Mus musculus Coiled-coil domain-containing protein 117 (Ccdc117)

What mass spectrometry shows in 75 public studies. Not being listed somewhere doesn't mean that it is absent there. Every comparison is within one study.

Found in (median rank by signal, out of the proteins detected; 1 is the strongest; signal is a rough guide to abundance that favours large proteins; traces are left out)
- MII oocytes	#640 of 5200 (3 studies, 550 to 1200)
- CGR8 cells	#1100 of 6000 (1 study)
- late 1-cell embryo	#1100 of 5200 (2 studies, 970 to 1300)
- 1-cell embryo	#820 of 2500 (1 study)
- oocytes	#960 of 2900 (4 studies, 440 to 3000)
- oocytes and preimplantation embryos	#1100 of 2600 (1 study)
- morula	#1500 of 4300 (2 studies, 1100 to 2000)
- 8-cell embryo	#2000 of 3900 (2 studies, 1700 to 2300)
- cardiac outflow tract	#3100 of 6200 (1 study)
- embryonic stem cells	#3000 of 5700 (13 studies, middle half 2800 to 3300)
- spermatogonia	#3100 of 5900 (2 studies, 2500 to 3800)
- round spermatids	#3300 of 6100 (2 studies, 3200 to 3500)
- spermatocytes	#3600 of 7000 (1 study)
- late 2-cell embryo	#3300 of 5200 (2 studies, 3100 to 3400)
- pancreatic cancer organoids	#3300 of 5100 (1 study)
- Ba/F3 cells	#3500 of 5700 (1 study)
- activated CD4+ T cells	#3300 of 4800 (1 study)
- Hoxb8 progenitor cells	#3200 of 4800 (1 study)
- retina	#3300 of 4800 (5 studies, 1100 to 3900)
- E0771 cells	#3700 of 6000 (1 study)
- BMA3.1A7 cells	#3600 of 5500 (1 study)
- gastruloids	#3500 of 5000 (1 study)
- neuroblastoma tumor	#4500 of 8200 (2 studies, 4000 to 5000)
- Th2 cells	#4200 of 7200 (2 studies, 4000 to 4300)
- anterior presomitic mesoderm	#4500 of 7800 (1 study)
- somites	#4600 of 7800 (1 study)
- hepatoma cells	#4800 of 8600 (1 study)
- Neuro-2a cells	#4500 of 7200 (2 studies, 4400 to 4600)
- testis	#4800 of 8500 (4 studies, 3500 to 5200)
- thymus	#4800 of 7900 (2 studies, 4300 to 5300)
- microglia	#4700 of 7200 (2 studies, 4600 to 4700)
- pluripotent stem cells	#4600 of 7000 (1 study)
- spleen	#5100 of 8600 (3 studies, 3700 to 6100)
- CD8+ T cells	#4800 of 7500 (2 studies)
- bone marrow inflammatory monocytes	#4600 of 6700 (1 study)
- ovary	#5000 of 7900 (1 study)
- B cells	#4800 of 7500 (1 study)
- blood progenitor cells	#5100 of 8300 (1 study)
- activated B cells	#5000 of 7800 (2 studies, 4900 to 5100)
- spinal cord macrophages	#5400 of 8400 (1 study)
- posterior presomitic mesoderm	#5100 of 7400 (1 study)
- BV-2 cells	#5600 of 8100 (1 study)
- glomeruli	#6400 of 9700 (1 study)
- kidney glomerulus	#6100 of 8800 (1 study)

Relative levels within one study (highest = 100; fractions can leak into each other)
- MII oocytes 100, late 1-cell embryo 47, late 2-cell embryo 7
- MII oocytes 100, late 1-cell embryo 47, morula 29, 8-cell embryo 20, down to 4-cell embryo 12
- fractions of neural stem cells: nucleus 100, cytosol 43, whole 22

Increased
- 8-cell embryo vs 4-cell embryo [mouse oocytes and preimplantation embryos]: 1.6x (n=3)
- LPS + IL-4 stimulation vs naive [primary B cells from mouse lymph nodes, activated in culture]: 2.9x (n=3)
- LPS and IL-4 (24 h) vs naive [CD19+ B cells sorted from lymph nodes of adult C57BL/6 mice]: 1.7x (n=3)
- anti-CD40 + IL-4 (40 h) vs naive [B cells purified from lymph nodes of adult C57BL/6 mice]: 2x (n=3)
- anti-IgM + anti-CD40 (40 h) vs naive [B cells purified from lymph nodes of adult C57BL/6 mice]: 1.6x (n=3)
- anti-IgM + anti-CD40 + IL-4 (40 h) vs naive [B cells purified from lymph nodes of adult C57BL/6 mice]: 1.7x (n=3)
- anti-IgM + IL-4 (40 h) vs naive [B cells purified from lymph nodes of adult C57BL/6 mice]: 1.8x (n=3)
- epiblast-like stem cells (72 h) vs 2iL ground state [mouse E14Tg2a embryonic stem cells]: 1.6x (n=3)
- 2iL to serum/LIF for 1 day vs 2iL [mouse E14Tg2a embryonic stem cells]: 1.6x (n=3)
- postnatal day 15 vs day 10 [oocytes isolated from mouse ovaries]: 3.1x (n=6)
- postnatal day 21 vs day 15 [oocytes isolated from mouse ovaries]: 1.7x (n=6)
- round spermatids vs late diplotene spermatocytes [sorted male germ cells from mouse testis]: 1.7x (n=3)
- zygotene vs leptotene spermatocytes [sorted male germ cells from mouse testis]: 2x (n=3)
- early pachytene vs zygotene spermatocytes [sorted male germ cells from mouse testis]: 1.9x (n=3)

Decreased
- Compound 27 Elovl1 inhibitor (5 days) vs vehicle [cytoplasmic fraction of bone marrow cells from INR leukemic mice co-cultured with bone marrow endothelial cells]: 2.1x (n=3)
- FOXK1 overexpression vs empty vector, both activated with CD3/CD28 for 48 h [primary CD4+ T cells from mice transduced with a Foxk1 vector vs primary CD4+ T cells from mice transduced with an empty vector]: 2.3x (n=4)
- cycloheximide (9 h) vs untreated (9 h) [cultured early preimplantation embryos of mice]: 2.1x (n=2)
- untreated culture for 12 h vs 0 h [cultured early preimplantation embryos of mice]: 1.8x (n=2)
- Ctu1 knockout vs control, both with 50 nM rapamycin [mouse EPP2 pancreatic cancer cells with doxycycline-induced Cas9]: 2.7x (n=5)
- Elp3 knockout vs control, both with 50 nM rapamycin [mouse EPP2 pancreatic cancer cells with doxycycline-induced Cas9]: 2.1x (n=5)
- 50 nM rapamycin (40 h) vs DMSO in Ctu1 knockout cells [mouse EPP2 pancreatic cancer cells with doxycycline-induced Cas9]: 2.6x (n=5)
- 50 nM rapamycin (40 h) vs DMSO in Elp3 knockout cells [mouse EPP2 pancreatic cancer cells with doxycycline-induced Cas9]: 1.8x (n=5)
- 72 h vs 0 h [mouse embryonic stem cell-derived gastruloids]: 2x (n=3)
- 96 h vs 0 h [mouse embryonic stem cell-derived gastruloids]: 1.8x (n=3)
- 120 h vs 0 h [mouse embryonic stem cell-derived gastruloids]: 2.3x (n=3)
- 48 h vs 0 h [mouse embryonic stem cell-derived gastruloids]: 1.7x (n=3)
- late 1-cell embryos vs MII oocytes [late 1-cell embryos of B6D2F1 mice vs metaphase II oocytes of B6D2F1 mice]: 2.1x (n=2)
- late 1-cell embryo vs MII oocyte [mouse oocytes and preimplantation embryos]: 2.1x (n=3)
- late 2-cell embryos vs late 1-cell embryos [late 2-cell embryos of B6D2F1 mice vs late 1-cell embryos of B6D2F1 mice]: 6.6x (n=2)
- late 2-cell embryo vs late 1-cell embryo [mouse oocytes and preimplantation embryos]: 3.6x (n=3)
- IgE, IL-4 and IL-33 vs untreated [cultured primary mouse mast cells]: 1.6x (n=4)
- postnatal day 5 vs day 2 [oocytes isolated from mouse ovaries]: 1.9x (n=6)
- 24 h 2D culture of primary hepatocytes vs whole liver [primary hepatocytes isolated from liver of adult male C57BL/6NTac mice and 2D-cultured vs liver of adult male C57BL/6NTac mice]: 4.7x (n=8)
- early diplotene vs late pachytene spermatocytes [sorted male germ cells from mouse testis]: 2.5x (n=3)
- NHWD870 (4 mg/kg, 3 weeks) vs untreated [testis of six-week-old male C57 mice]: 1.5x (n=3)
- Stra8-Cre Rnu11 (U11 snRNA) knockout vs control [testes of postnatal day 14 mice]: 1.7x (n=3)

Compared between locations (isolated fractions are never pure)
- nucleus vs whole cell input [mouse neural stem cells]: 4.6x higher (n=4)
- nucleus vs cytosol [mouse neural stem cells]: 2.3x higher (n=4)

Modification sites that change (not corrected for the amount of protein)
- S52 phosphorylation (Q6PB51): JAK2 V617F vs wild-type JAK2, both untreated [mouse Ba/F3 pro-B cells expressing JAK2]: quantified only in V617F untreated (n=4)